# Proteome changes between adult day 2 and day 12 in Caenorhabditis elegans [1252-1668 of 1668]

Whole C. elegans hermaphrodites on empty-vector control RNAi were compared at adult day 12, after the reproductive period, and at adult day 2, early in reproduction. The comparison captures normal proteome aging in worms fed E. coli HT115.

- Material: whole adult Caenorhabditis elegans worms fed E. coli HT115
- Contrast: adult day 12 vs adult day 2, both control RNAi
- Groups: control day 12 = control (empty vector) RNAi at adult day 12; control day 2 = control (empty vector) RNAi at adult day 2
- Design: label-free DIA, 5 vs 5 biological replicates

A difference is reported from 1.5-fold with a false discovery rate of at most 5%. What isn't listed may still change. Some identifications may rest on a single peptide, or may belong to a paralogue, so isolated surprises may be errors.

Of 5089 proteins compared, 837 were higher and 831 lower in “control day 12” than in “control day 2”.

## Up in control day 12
- usp-50 (Ubiquitin Specific Protease) [1.7x]
- CELE_M60.4 (MARVEL domain-containing protein) [1.7x]
- F13H10.3 (Sodium-coupled neutral amino acid transporter 9 homolog) [1.7x]
- daf-18 (Phosphatidylinositol 3,4,5-trisphosphate 3-phosphatase and dual-specificity protein phosphatase daf-18) [1.7x]
- CELE_M106.8 (MARVEL domain-containing protein) [1.7x]
- rnr-2 (Ribonucleoside-diphosphate reductase small chain) [1.7x]
- parp-1 (Poly [ADP-ribose] polymerase 1) [1.7x]
- CELE_F36A2.7 (Cytochrome c oxidase subunit 4) [1.7x]
- atg-7 (AuTophaGy (Yeast Atg homolog)) [1.7x]
- pgp-2 (P-GlycoProtein related) [1.7x]
- CELE_F20A1.1 (Secreted protein) [1.7x]
- moc-6 (Molybdopterin synthase sulfur carrier subunit) [1.7x]
- nrde-3 (Nuclear RNAi defective-3 protein) [1.7x]
- CELE_Y69A2AR.28 (PEST proteolytic signal-containing nuclear protein) [1.7x]
- CELE_VC5.2 (Laminin EGF-like domain-containing protein) [1.7x]
- CELE_T01D3.6 (IgGFc-binding protein-like) [1.7x]
- C33A12.4 (TFIP11) [1.7x]
- F12F6.7 (Probable DNA polymerase delta small subunit) [1.7x]
- CELE_F22E12.1 (BPTI/Kunitz inhibitor domain-containing protein) [1.7x]
- PRL-1 (Putative prenylated protein tyrosine phosphatase) [1.7x]
- ifc-2 (Intermediate filament protein ifc-2) [1.7x]
- CELE_F59A2.2 (Uncharacterized protein) [1.7x]
- C09F5.1 (BRICHOS domain-containing protein C09F5.1) [1.7x]
- CELE_F40A3.2 (EGF-like domain-containing protein) [1.7x]
- ddo-3 (D-aspartate oxidase 3) [1.7x]
- CELE_F55B11.3 (DUF19 domain-containing protein) [1.7x]
- B0303.11 (Solute carrier family 12 protein B0303.11) [1.7x]
- cyld-1 (CYLinDromatosis (Human disease gene) homolog) [1.7x]
- acs-21 (Fatty Acid CoA Synthetase family) [1.7x]
- evl-14 (Cnd1 domain-containing protein) [1.7x]
- C17C3.1 (Palmitoyl-CoA hydrolase) [1.7x]
- CELE_T28B4.1 (F-box domain-containing protein) [1.7x]
- esyt-2 (Extended SYnapTotagmin homolog) [1.7x]
- CELE_Y105C5B.5 (DUF4440 domain-containing protein) [1.7x]
- haf-7 (HAlF transporter (PGP related)) [1.7x]
- gst-6 (Probable glutathione S-transferase 6) [1.7x]
- pept-2 (Peptide transporter family 2) [1.7x]
- C50D2.7 (Probable ADP-dependent glucokinase) [1.7x]
- far-1 (Fatty-acid and retinol-binding protein 1) [1.7x]
- ttr-7 (TransThyretin-Related family domain) [1.7x]
- mtk-1 (MTK1/MEKK4 homolog) [1.7x]
- C49C3.4 (EGF-like domain-containing protein) [1.7x]
- eak-7 (Enhancer of AKt-1 null) [1.7x]
- ttr-18 (TransThyretin-Related family domain) [1.7x]
- frl-1 (FRL (Formin Related gene in Leukocytes) homolog) [1.7x]
- crml-1 (CARMIL (Capping, ARp2/3, Myosin I Linker protein) homolog) [1.7x]
- CELE_R13A5.9 (Major facilitator superfamily associated domain-containing protein) [1.7x]
- CELE_T03G11.6 (DREV methyltransferase) [1.7x]
- C01B4.6 (Aldose 1-epimerase) [1.7x]
- CELE_K01G5.9 (TASPase homolog) [1.7x]
- hcp-1 (HoloCentric chromosome binding Protein) [1.7x]
- ceeh-1 (Epoxide hydrolase 1) [1.7x]
- swsn-1 (SWI/SNF nucleosome remodeling complex component) [1.7x]
- blos-7 (BLOC (Biogenesis of Lysosome-related Organelles Complex) and n) [1.7x]
- CELE_Y47D3A.29 (DNA polymerase) [1.7x]
- hat-1 (Histone AcetylTransferase) [1.7x]
- arl-1 (ADP-ribosylation factor-like protein 1) [1.7x]
- gst-16 (Glutathione S-Transferase) [1.7x]
- CELE_F56D5.6 (Dentin sialophosphoprotein-like) [1.7x]
- grsp-3 (Glycine Rich Secreted Protein) [1.7x]
- obr-4 (Oxysterol-binding protein) [1.7x]
- hmr-1 (Cadherin-related hmr-1) [1.7x]
- T19H12.2 (Acidic leucine-rich nuclear phosphoprotein 32-related protein 2) [1.7x]
- CELE_R53.5 (Peroxiredoxin-like 2A) [1.7x]
- grp-1 (GTP exchange factor for ARFs 1) [1.7x]
- aqp-2 (AQuaPorin or aquaglyceroporin related) [1.7x]
- C26G2.2 (Uncharacterized protein) [1.7x]
- CELE_K07A1.9 (Arginyl-tRNA--protein transferase 1) [1.7x]
- tat-1 (Phospholipid-transporting ATPase tat-1) [1.7x]
- mrp-3 (Uncharacterized protein) [1.7x]
- C29F3.7 (CUB-like domain-containing protein) [1.7x]
- nmy-1 (Non-muscle MYosin) [1.7x]
- ebp-1 (Microtubule End Binding Protein) [1.7x]
- dnj-14 (DNaJ domain (Prokaryotic heat shock protein)) [1.7x]
- toe-2 (Target of ERK kinase mpk-1) [1.7x]
- acp-2 (ACid Phosphatase family) [1.6x]
- sin-3 (Paired amphipathic helix protein sin-3) [1.6x]
- cdk-11.1 (Cyclin-dependent kinase 11.1) [1.6x]
- sig-7 (Peptidyl-prolyl cis-trans isomerase sig-7) [1.6x]
- gcy-23 (Receptor-type guanylate cyclase gcy-23) [1.6x]
- hil-2 (Histone H1.2) [1.6x]
- CELE_Y69A2AR.21 (Coiled-coil domain-containing protein 12) [1.6x]
- kle-2 (Condensin-2 complex subunit kle-2) [1.6x]
- CELE_T09F3.2 (Carrier protein (C2)) [1.6x]
- B0379.1 (Uncharacterized protein) [1.6x]
- mat-1 (Cell division cycle protein 27 homolog) [1.6x]
- cpn-3 (Calponin-homology (CH) domain-containing protein) [1.6x]
- nape-2 (N-acyl-phosphatidylethanolamine-hydrolyzing phospholipase D 2) [1.6x]
- rilp-1 (RILP (Rab7-Interacting Lysosomal Protein) homolog) [1.6x]
- ral-1 (RAL (Ras-related GTPase) homolog) [1.6x]
- ham-3 (SWI/SNF chromatin-remodeling accessory subunit 1) [1.6x]
- C10B5.3 (Uncharacterized protein) [1.6x]
- CELE_Y34B4A.9 (DUF19 domain-containing protein) [1.6x]
- rpa-1 (Probable replication factor A 73 kDa subunit) [1.6x]
- sek-1 (Dual specificity mitogen-activated protein kinase kinase sek-1) [1.6x]
- CELE_Y71H2B.5 (Aminotran_5 domain-containing protein) [1.6x]
- C50F2.4 (DUF281 domain-containing protein) [1.6x]
- ect-2 (ECT2 (Mammalian Rho GEF) homolog) [1.6x]
- rnh-1.0 (ribonuclease H) [1.6x]
- CELE_ZK185.5 (Cation efflux protein cytoplasmic domain-containing protein) [1.6x]
- vps-33.1 (Vacuolar protein sorting-associated protein 33A) [1.6x]
- nas-9 (Zinc metalloproteinase nas-9) [1.6x]
- CELE_F18A1.7 (Chondroitin proteoglycan 4 domain-containing protein) [1.6x]
- glod-4 (Glyoxalase 1) [1.6x]
- lrp-1 (Low-density lipoprotein receptor-related protein) [1.6x]
- ragc-1 (RAs-related GTP binding protein C homolog) [1.6x]
- CELE_Y71H2AM.6 (DNA/pantothenate metabolism flavoprotein C-terminal domain-containing protein) [1.6x]
- blos-2 (Biogenesis of lysosome-related organelles complex 1 subunit 2) [1.6x]
- CELE_Y51F10.10 (UBA domain-containing protein) [1.6x]
- pgp-1 (Multidrug resistance protein pgp-1) [1.6x]
- unc-61 (Septin) [1.6x]
- CELE_F07C6.3 (DUF1793 domain-containing protein) [1.6x]
- CELE_T25C12.3 (C-type LECtin) [1.6x]
- unc-44 (AO66 ankyrin) [1.6x]
- syx-5 (Putative syntaxin-5) [1.6x]
- hsp-25 (Heat Shock Protein) [1.6x]
- C01G5.5 (NADP-dependent oxidoreductase domain-containing protein) [1.6x]
- ctc-1 (Cytochrome c oxidase subunit 1) [1.6x]
- psf-3 (PSF (Yeast Partner of Sld Five) conserved replication factor, GINS complex) [1.6x]
- CELE_R11D1.10 (FYVE-type domain-containing protein) [1.6x]
- acdh-10 (Probable medium-chain specific acyl-CoA dehydrogenase 10, mitochondrial) [1.6x]
- lact-9 (Beta-LACTamase domain containing) [1.6x]
- CELE_T19B10.8 (GPI inositol-deacylase) [1.6x]
- isw-1 (Chromatin-remodeling complex ATPase chain isw-1) [1.6x]
- C44C10.9 (CX domain-containing protein) [1.6x]
- ddi-1 (Protein DDI1 homolog 1) [1.6x]
- smg-8 (Nonsense-mediated mRNA decay factor SMG8) [1.6x]
- egg-1 (LDL receptor repeat-containing protein egg-1) [1.6x]
- psmd-9 (Probable 26S proteasome non-ATPase regulatory subunit 9) [1.6x]
- dhs-20 (DeHydrogenases, Short chain) [1.6x]
- exoc-8 (EXOCyst component) [1.6x]
- Y54F10AM.8 (Putative phospholipase B-like 3) [1.6x]
- orc-1 (ORC (Origin Recognition Complex) subunit) [1.6x]
- epi-1 (Laminin-like protein epi-1) [1.6x]
- F10C2.4 (DNA polymerase delta catalytic subunit) [1.6x]
- famk-1 (Extracellular serine/threonine protein kinase CeFam20) [1.6x]
- CELE_T21B6.3 (Apple domain-containing protein) [1.6x]
- acp-7 (ACid Phosphatase family) [1.6x]
- CELE_K07C5.2 (NADP-dependent oxidoreductase domain-containing protein) [1.6x]
- lin-24 (CABIT domain-containing protein) [1.6x]
- CELE_F54D10.5 (Uncharacterized protein) [1.6x]
- nprt-1 (Nicotinate phosphoribosyltransferase) [1.6x]
- B0511.7 (FHA domain-containing protein) [1.6x]
- C27B7.2 (Phospholipid scramblase) [1.6x]
- rab-14 (RAB family) [1.6x]
- T27F6.6 (Putative neutral sphingomyelinase) [1.6x]
- CELE_W05F2.3 (Transmembrane protein) [1.6x]
- cah-3 (Putative carbonic anhydrase 3) [1.6x]
- cerk-1 (Ceramide kinase 1) [1.6x]
- nlp-8 (Neuropeptide-like protein nlp-8) [1.6x]
- npl-4.1 (Nuclear protein localization protein 4 homolog 1) [1.6x]
- dpy-31 (Zinc metalloproteinase dpy-31) [1.6x]
- CELE_Y50D7A.3 (phosphorylase kinase) [1.6x]
- fis-2 (FIS1-related protein fis-2) [1.6x]
- uba-2 (SUMO-activating enzyme subunit uba-2) [1.6x]
- CELE_F22G12.5 (PH domain-containing protein) [1.6x]
- R144.6 (Transmembrane protein 144 homolog) [1.6x]
- C33F10.14 (Protein HTATIP2) [1.6x]
- CELE_ZK1321.4 (PDZ domain-containing protein) [1.6x]
- CELE_T04C4.1 (UDENN FNIP1/2-type domain-containing protein) [1.6x]
- B0041.8 (Plus3 domain-containing protein) [1.6x]
- gsnl-1 (Gelsolin-like protein 1) [1.6x]
- clh-6 (Chloride channel protein) [1.6x]
- dut-1 (DeoxyUTPase) [1.6x]
- hda-1 (Histone deacetylase 1) [1.6x]
- CELE_F41E6.5 (FMN hydroxy acid dehydrogenase domain-containing protein) [1.6x]
- unc-115 (Actin-binding lim zn-finger protein limatin involved in axon guidance) [1.6x]
- CELE_ZC477.3 (Coiled-coil domain-containing protein 51) [1.6x]
- dcap-2 (m7GpppN-mRNA hydrolase dcap-2) [1.6x]
- CELE_F19C7.1 (Secreted protein) [1.6x]
- pqn-22 (Prion-like-(Q/N-rich)-domain-bearing protein) [1.6x]
- ina-1 (Integrin alpha ina-1) [1.6x]
- CELE_F12F6.1 (BEN domain-containing protein) [1.5x]
- mce-1 (Methylmalonyl-CoA Epimerase) [1.5x]
- B0495.5 (Uncharacterized protein B0495.5) [1.5x]
- CELE_K04G2.9 (MARVEL domain-containing protein) [1.5x]
- pqn-39 (Prion-like-(Q/N-rich)-domain-bearing protein) [1.5x]
- wdr-5.1 (WD repeat-containing protein wdr-5.1) [1.5x]
- lntl-1 (LIN-24 (Twenty-four) Like) [1.5x]
- F54D1.6 (Uncharacterized protein F54D1.6) [1.5x]
- spr-2 (Suppressor of presenilin-2) [1.5x]
- CELE_T04C9.1 (Rho GTPase-activating protein 26) [1.5x]
- C25A11.2 (BTB domain-containing protein) [1.5x]
- lact-4 (Beta-LACTamase domain containing) [1.5x]
- CELE_H34I24.2 (CUB domain-containing protein) [1.5x]
- C47E12.2 (ADP/ATP translocase) [1.5x]
- C27D8.4 (NAD-dependent epimerase/dehydratase domain-containing protein) [1.5x]
- clec-83 (C-type LECtin) [1.5x]
- enpp-1 (Ectonucleotide pyrophosphatase/phosphodiesterase C27A7.1) [1.5x]
- trcs-2 (TRansport of membrane to Cell Surface) [1.5x]
- C54D10.8 (Protein containing ALS2cr12 (ALS2CR12) signature) [1.5x]
- CELE_H35B03.1 (START domain-containing protein) [1.5x]
- ptc-1 (Protein patched homolog 1) [1.5x]
- anc-1 (Nuclear anchorage protein 1) [1.5x]
- CELE_F54F7.6 (Conserved plasma membrane protein) [1.5x]
- pat-6 (Paralyzed arrest at two-fold protein 6) [1.5x]
- dhs-2 (DeHydrogenases, Short chain) [1.5x]
- lgg-2 (Protein lgg-2) [1.5x]
- CELE_F02E9.10 (WD_REPEATS_REGION domain-containing protein) [1.5x]
- mca-2 (Calcium-transporting ATPase) [1.5x]
- aakb-2 (AMP-Activated Kinase Beta subunit) [1.5x]
- CELE_K03E5.2 (CaLponIn-liKe proteins) [1.5x]
- CELE_F59A3.4 (Zinc transporter ZIP11) [1.5x]
- lin-35 (Retinoblastoma-like protein homolog lin-35) [1.5x]
- lim-8 (LIM domain family) [1.5x]
- spd-5 (Spindle-defective protein 5) [1.5x]
- knl-3 (Kinetochore NuLl) [1.5x]
- xpd-1 (XPD (Xeroderma Pigmentosum complementation group D) related) [1.5x]
- CELE_T01C8.2 (PHB domain-containing protein) [1.5x]
- CELE_M57.2 (Geranylgeranyl transferase type-2 subunit alpha) [1.5x]
- cpn-2 (Transgelin) [1.5x]
- mrck-1 (Serine/threonine-protein kinase mrck-1) [1.5x]
- gpa-16 (Guanine nucleotide-binding protein alpha-16 subunit) [1.5x]
- C50F4.4 (COMM domain-containing protein) [1.5x]
- cdc-48.3 (ATPase family protein 2 homolog) [1.5x]
- tag-10 (DPPIV_N domain-containing protein) [1.5x]
- mca-3 (Calcium-transporting ATPase) [1.5x]
- otub-3 (OTUBain deubiquitylating protease homolog) [1.5x]
- him-1 (Structural maintenance of chromosomes protein 1) [1.5x]
- ubh-1 (Ubiquitin carboxyl-terminal hydrolase) [1.5x]
- unc-112 (Protein unc-112) [1.5x]
- unc-85 (Probable histone chaperone asf-1) [1.5x]
- C25H3.7 (GST_C_6 domain-containing protein) [1.5x]
- klp-19 (Kinesin-like protein klp-19) [1.5x]
- tli-1 (ToLlIp homolog) [1.5x]

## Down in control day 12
- CELE_T27E9.2 (Cytochrome b-c1 complex subunit 6) [1.7x]
- rpl-27 (Large ribosomal subunit protein eL27) [1.7x]
- rps-5 (Small ribosomal subunit protein uS7) [1.7x]
- Y37E11AM.3 (3-dehydrosphinganine reductase) [1.7x]
- pmp-2 (Peroxisomal Membrane Protein related) [1.7x]
- mrpl-37 (Mitochondrial Ribosomal Protein, Large) [1.7x]
- CELE_W08E3.2 (Protein CASC3) [1.7x]
- gba-1 (Putative glucosylceramidase 1) [1.7x]
- CELE_W02D3.12 (Succinate dehydrogenase assembly factor 4, mitochondrial) [1.7x]
- vbh-1 (Vasa-and Belle-like Helicase) [1.7x]
- trap-2 (Translocon-associated protein subunit beta) [1.7x]
- ZK512.4 (Signal recognition particle 9 kDa protein) [1.7x]
- ptr-24 (PaTched Related family) [1.7x]
- tni-4 (Troponin I 4) [1.7x]
- gyf-1 (GYF domain-containing protein gyf-1) [1.7x]
- oxy-4 (Probable cytosolic Fe-S cluster assembly factor oxy-4) [1.7x]
- F45G2.8 (Mitochondrial import inner membrane translocase subunit tim-16) [1.7x]
- CELE_F25B4.7 (ADP/ATP translocase) [1.7x]
- rplp-2.1 (Large ribosomal subunit protein P2) [1.7x]
- vha-20 (Vacuolar H ATPase) [1.7x]
- CELE_K07F5.14 (NUC153 domain-containing protein) [1.7x]
- cpb-3 (Cytoplasmic polyadenylation element-binding protein 3) [1.7x]
- disl-2 (DIS3-like exonuclease 2) [1.7x]
- hpo-18 (ATP synthase subunit epsilon, mitochondrial) [1.7x]
- C34C12.8 (GrpE protein homolog, mitochondrial) [1.7x]
- mat-3 (Cell division cycle protein 23 homolog) [1.7x]
- eef-1G (Probable elongation factor 1-gamma) [1.7x]
- hum-1 (Heavy chain, Unconventional Myosin) [1.7x]
- ugt-60 (Putative UDP-glucuronosyltransferase ugt-60) [1.7x]
- cua-1 (CU (Copper) ATPase) [1.7x]
- zyg-12 (Zygote defective protein 12) [1.7x]
- vig-1 (VIG (Drosophila Vasa Intronic Gene) ortholog) [1.7x]
- pxn-1 (Peroxidasin homolog pxn-1) [1.7x]
- cps-6 (Endonuclease G, mitochondrial) [1.7x]
- C06H5.6 (Major facilitator superfamily (MFS) profile domain-containing protein) [1.7x]
- adsl-1 (Adenylosuccinate lyase) [1.7x]
- parn-2 (PARN (Poly(A)-specific RiboNuclease) homolog) [1.7x]
- rplp-1 (Large ribosomal subunit protein P1) [1.7x]
- CELE_Y7A5A.1 (Delta(24)-sterol reductase) [1.7x]
- mrpl-32 (Large ribosomal subunit protein bL32m) [1.6x]
- CELE_K05C4.7 (Armadillo repeat-containing protein 1) [1.6x]
- cey-3 (C. Elegans Y-box) [1.6x]
- CELE_F59A3.12 (MIF4G domain-containing protein) [1.6x]
- rpl-26 (Large ribosomal subunit protein uL24) [1.6x]
- tram-1 (Translocating chain-associated membrane protein) [1.6x]
- dld-1 (Dihydrolipoyl dehydrogenase, mitochondrial) [1.6x]
- agt-1 (AlkylGuanine DNA alkylTransferase) [1.6x]
- cct-2 (T-complex protein 1 subunit beta) [1.6x]
- F07F6.4 (Uncharacterized protein F07F6.4) [1.6x]
- lpd-6 (LiPid Depleted) [1.6x]
- CELE_Y105E8A.25 (DH domain-containing protein) [1.6x]
- rps-28 (Small ribosomal subunit protein eS28) [1.6x]
- CELE_F58B4.5 (CHK kinase-like domain-containing protein) [1.6x]
- rpl-10L (Large ribosomal subunit protein uL16) [1.6x]
- C15F1.1 (Uncharacterized protein) [1.6x]
- iff-2 (Eukaryotic translation initiation factor 5A-2) [1.6x]
- immt-2 (MICOS complex subunit MIC60-2) [1.6x]
- CELE_T02D1.8 (DUF4440 domain-containing protein) [1.6x]
- cdd-2 (CytiDine Deaminase) [1.6x]
- CELE_T04A8.6 (RRM domain-containing protein) [1.6x]
- msra-1 (Methionine Sulfoxide Reductase A) [1.6x]
- arf-3 (ADP-Ribosylation Factor related) [1.6x]
- mrps-10 (Small ribosomal subunit protein uS10m) [1.6x]
- CELE_T14G8.3 (Hypoxia up-regulated protein 1) [1.6x]
- mrpl-14 (Mitochondrial Ribosomal Protein, Large) [1.6x]
- rps-19 (Small ribosomal subunit protein eS19) [1.6x]
- cyp-31a2 (CYtochrome P450 family) [1.6x]
- cdkr-3 (CDK5RAP3 protein homolog) [1.6x]
- C11D2.4 (Queuosine 5'-phosphate N-glycosylase/hydrolase) [1.6x]
- hsp-90 (Heat shock protein 90) [1.6x]
- rps-27A (Ubiquitin-like protein 1-ribosomal protein eS31 fusion protein) [1.6x]
- atln-1 (ATLastiN (Endoplasmic reticulum GTPase) related) [1.6x]
- faah-2 (Fatty Acid Amide Hydrolase homolog) [1.6x]
- rps-14 (Small ribosomal subunit protein uS11) [1.6x]
- CELE_F01G4.4 (CNH domain-containing protein) [1.6x]
- ttc-36 (Tetratricopeptide repeat protein 36) [1.6x]
- lron-7 (ELRR (Extracellular Leucine-Rich Repeat) ONly) [1.6x]
- pycr-4 (Putative pyrroline-5-carboxylate reductase 4) [1.6x]
- rps-7 (Small ribosomal subunit protein eS7) [1.6x]
- daf-31 (N-alpha-acetyltransferase daf-31) [1.6x]
- C06A6.4 (Aminoacylase-1) [1.6x]
- mob-4 (MOB-like protein phocein) [1.6x]
- emb-8 (NADPH--cytochrome P450 reductase) [1.6x]
- idha-1 (Probable isocitrate dehydrogenase [NAD] subunit alpha, mitochondrial) [1.6x]
- CELE_K12D12.5 (RNase H domain-containing protein) [1.6x]
- cpsf-4 (Cleavage and Polyadenylation Specificity Factor) [1.6x]
- R10E11.5 (Uncharacterized protein R10E11.5) [1.6x]
- dhs-24 (DeHydrogenases, Short chain) [1.6x]
- C47B2.9 (RNA-binding S4 domain-containing protein) [1.6x]
- tba-4 (TuBulin, Alpha) [1.6x]
- cdf-1 (Cation diffusion facilitator family protein 1) [1.6x]
- rpl-11.1 (Large ribosomal subunit protein uL5A) [1.6x]
- mrps-24 (Small ribosomal subunit protein uS3m) [1.6x]
- CELE_Y40H7A.10 (Cathepsin L-like proteinase) [1.6x]
- cct-1 (T-complex protein 1 subunit alpha) [1.6x]
- eef-1A.1 (Elongation factor 1-alpha) [1.6x]
- mrpl-38 (Mitochondrial Ribosomal Protein, Large) [1.6x]
- CELE_W09D10.4 (Protein phosphatase) [1.6x]
- CELE_ZK858.7 (tRNA (adenine(58)-N(1))-methyltransferase non-catalytic subunit TRM6) [1.6x]
- CELE_Y47G6A.15 (DUF148 domain-containing protein) [1.6x]
- pqn-59 (Prion-like (glutamine/asparagine-rich) domain bearing protein pqn-59) [1.6x]
- C44E4.4 (Lupus La protein) [1.6x]
- CELE_K09E2.3 (DUF1513 domain-containing protein) [1.6x]
- pfd-2 (Prefoldin subunit 2) [1.6x]
- CELE_F25H9.7 (Succinate dehydrogenase assembly factor 3) [1.6x]
- fbxa-14 (F-box A protein) [1.6x]
- tomm-22 (Mitochondrial import receptor subunit TOM22 homolog) [1.6x]
- C43E11.9 (60S ribosome subunit biogenesis protein NIP7 homolog) [1.6x]
- CELE_Y47D9A.1 (Nucleotidyl transferase domain-containing protein) [1.6x]
- algn-13 (Asparagine Linked Glycosylation (ALG) homolog, Nematode) [1.6x]
- CELE_Y48G8AL.5 (tRNA (cytosine(34)-C(5))-methyltransferase) [1.6x]
- let-268 (Multifunctional procollagen lysine hydroxylase and glycosyltransferase) [1.6x]
- CELE_T10B5.8 (NADH:flavin oxidoreductase/NADH oxidase N-terminal domain-containing protein) [1.6x]
- ptps-1 (Putative 6-pyruvoyl tetrahydrobiopterin synthase) [1.6x]
- mrps-17 (Small ribosomal subunit protein uS17m) [1.6x]
- hpo-19 (NADH-cytochrome b5 reductase) [1.6x]
- tct-1 (Translationally-controlled tumor protein homolog) [1.6x]
- bas-1 (Biogenic Amine Synthesis related) [1.6x]
- CELE_W10C8.5 (arginine kinase) [1.6x]
- CELE_Y16B4A.2 (Carboxypeptidase) [1.6x]
- dnj-19 (DNaJ domain (Prokaryotic heat shock protein)) [1.6x]
- toe-1 (HEAT repeat-containing protein 1 homolog) [1.6x]
- C27F2.4 (Methyltransferase BUD23) [1.6x]
- mrpl-24 (Large ribosomal subunit protein uL24m) [1.6x]
- lcmt-1 (Leucine carboxyl methyltransferase 1) [1.6x]
- hpd-1 (4-hydroxyphenylpyruvate dioxygenase) [1.6x]
- CELE_ZK1320.13 (Purkinje cell protein 4-like protein 1) [1.6x]
- C49H3.3 (UPF0642 protein YBL028C) [1.5x]
- CELE_R09B3.2 (RRM domain-containing protein) [1.5x]
- CELE_T09B4.8 (Alanine--glyoxylate aminotransferase 2, mitochondrial) [1.5x]
- egg-3 (Protein tyrosine phosphatase-like protein egg-3) [1.5x]
- hpo-40 (Hypersensitive to pore-forming toxin protein 40) [1.5x]
- acox-1.5 (Probable acyl-coenzyme A oxidase acox-1.5) [1.5x]
- cdd-1 (CytiDine Deaminase) [1.5x]
- CELE_F16H6.10 (FTH domain-containing protein) [1.5x]
- phb-1 (Mitochondrial prohibitin complex protein 1) [1.5x]
- hsf-1 (Heat shock transcription factor hsf-1) [1.5x]
- act-1/act-3 (Actin-1) [1.5x]
- C14F11.6 (dTDP-4-dehydrorhamnose 3,5-epimerase) [1.5x]
- CELE_H03A11.2 (NLPC_P60 domain-containing protein) [1.5x]
- wdr-12 (Ribosome biogenesis protein WDR12 homolog) [1.5x]
- fars-1 (Phenylalanyl Amino-acyl tRNA Synthetase) [1.5x]
- inos-1 (INOsitol-3-phosphate Synthase) [1.5x]
- ZK686.2 (Putative ATP-dependent RNA helicase ZK686.2) [1.5x]
- CELE_T22C1.6 (Transport and Golgi organization protein 1 homolog) [1.5x]
- eef-2 (Elongation factor 2) [1.5x]
- abcf-1 (ABC transporter, class F) [1.5x]
- B0507.8 (Protein containing ALS2cr12 (ALS2CR12) signature) [1.5x]
- CELE_Y63D3A.7 (NADH dehydrogenase [ubiquinone] 1 alpha subcomplex subunit 2) [1.5x]
- rps-22 (Ribosomal Protein, Small subunit) [1.5x]
- CELE_F42A10.5 (Protein CDV3 homolog) [1.5x]
- wsp-1 (WASP (Actin cytoskeleton modulator) homolog) [1.5x]
- CELE_M60.2 (EndoU domain-containing protein) [1.5x]
- mrpl-41 (Large ribosomal subunit protein mL41) [1.5x]
- CELE_F53F1.3 (NADP-dependent oxidoreductase domain-containing protein) [1.5x]
- CELE_R186.3 (ADP-ribosylation factor-related protein 1) [1.5x]
- CELE_Y71H2AR.1 (Thioredoxin domain-containing protein 17) [1.5x]
- perm-3 (PERMeable eggshell) [1.5x]
- CELE_M05B5.3 (Flocculation protein FLO11-like) [1.5x]
- sao-1 (Suppressor of aph-1) [1.5x]
- smu-1 (Smu-1 suppressor of mec-8 and unc-52 protein) [1.5x]
- let-754 (Adenylate kinase) [1.5x]
- mre-11 (Double-strand break repair protein mre-11) [1.5x]
- imb-3 (IMportin Beta family) [1.5x]
- mrpl-18 (Large ribosomal subunit protein uL18m) [1.5x]
- CELE_F54D5.12 (D-2-hydroxyglutarate dehydrogenase, mitochondrial) [1.5x]
- tnc-2 (Troponin C, isoform 2) [1.5x]
- oxa-1 (OXA mitochondrial inner membrane insertase homolog) [1.5x]
- T25B9.9 (6-phosphogluconate dehydrogenase, decarboxylating) [1.5x]
- dohh-1 (Deoxyhypusine hydroxylase) [1.5x]
- let-611 (DNA-directed RNA polymerase III subunit RPC3) [1.5x]
- atx-2 (ATX (Ataxin) related) [1.5x]
- pmp-5 (Peroxisomal Membrane Protein related) [1.5x]
- haly-1 (Histidine ammonia-lyase) [1.5x]
- CELE_Y18H1A.4 (Histidine phosphatase family protein) [1.5x]
- CELE_T09A5.15 (Small integral membrane protein 26) [1.5x]
- stc-1 (STCH (Truncated HSP) family) [1.5x]
- cytb-5.1 (YTochrome B) [1.5x]
- let-630 (Small ribosomal subunit protein mS39) [1.5x]
- C23G10.2 (RutC family protein C23G10.2) [1.5x]
- CD4.3 (Small ribosomal subunit protein uS10 domain-containing protein) [1.5x]
- eef-1B.1 (Probable elongation factor 1-beta/1-delta 1) [1.5x]
- mrps-9 (Small ribosomal subunit protein uS9m) [1.5x]
- rps-12 (Small ribosomal subunit protein eS12) [1.5x]
- clik-2 (Calponin-like protein clik-2) [1.5x]
- Y54F10AR.1 (Phosphatidylinositol transfer protein N-terminal domain-containing protein) [1.5x]
- mrpl-44 (Large ribosomal subunit protein mL44) [1.5x]
- CELE_Y18D10A.11 (Dynein regulatory complex subunit 4) [1.5x]
- upb-1 (UreidoPropionase Beta) [1.5x]
- B0024.11 (Putative pseudouridine synthase B0024.11) [1.5x]
- szy-20 (Suppressor of zyg-1 protein 20) [1.5x]
- rpb-10 (DNA-directed RNA polymerases I, II, and III subunit RPABC5) [1.5x]